Bos taurus GLOD4 (Glyoxalase domain-containing protein 4)

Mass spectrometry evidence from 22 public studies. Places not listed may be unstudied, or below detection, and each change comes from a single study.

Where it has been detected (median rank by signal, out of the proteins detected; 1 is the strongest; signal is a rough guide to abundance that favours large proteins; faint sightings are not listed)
* submandibular gland; #150 of 3100 (1 study)
* kidney; #620 of 5200 (1 study)
* testis; #690 of 4400 (1 study)
* arcuate nucleus; #690 of 4300 (1 study)
* anterior pituitary; #660 of 3800 (1 study)
* vitreous humor; #390 of 1200 (1 study)
* cerebral cortex; #400 of 1200 (1 study)
* oocytes; #350 of 840 (1 study)
* cumulus cells; #730 of 2100 (1 study)
* MDBK cells; #900 of 3100 (1 study)
* corpus luteum; #670 of 1700 (1 study)
* MDBK cells (Bos taurus with Caprine alphaherpesvirus 1); #900 of 3100 (1 study)
* rumen epithelium; #890 of 3000 (1 study)
* peripheral blood lymphocytes; #710 of 1900 (1 study)
* skeletal muscle; #520 of 940 (1 study)
* granulosa cells; #1200 of 4100 (1 study)
* endometrial epithelial cells; #840 of 1700 (1 study)
* myoblasts; #1600 of 4800 (1 study)
* 4-6 cell embryo; #950 of 1600 (1 study)
* 8-12 cell embryo; #960 of 1600 (1 study)
* blastocyst; #1200 of 2200 (2 studies, 1000 to 1400)
* sperm; #1500 of 2500 (1 study)

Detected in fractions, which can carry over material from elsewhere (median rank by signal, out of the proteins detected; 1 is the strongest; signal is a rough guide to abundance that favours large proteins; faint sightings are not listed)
* heart, mitochondria; #890 of 3500 (1 study)

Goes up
* estrous cycle day 8-12 vs day 5-7, in corpus luteum of German Fleckvieh dairy cows: 1.9x (n=8)
* conventional differentiation medium vs undifferentiated myoblasts in myoblast medium, in primary bovine myoblast lines derived from skeletal muscle and expanded in culture: 1.9x (n=2)

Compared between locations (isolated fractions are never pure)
* outer cortex region 2 vs inner cortex, in insoluble fraction of lens cortex fiber cells from bovine lenses: 2.9x lower (n=4)